## NCU09013, UPF0047 domain-containing protein in Neurospora crassa [Q7S0S0]

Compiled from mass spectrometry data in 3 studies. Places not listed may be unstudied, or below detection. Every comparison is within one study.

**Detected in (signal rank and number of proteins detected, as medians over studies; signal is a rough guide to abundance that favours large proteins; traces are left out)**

mycelium — #1500 of 3600 (1 study)
cultured cells — #1600 of 3200 (2 studies, 1500 to 1700)
conidia — #2000 of 3600 (1 study)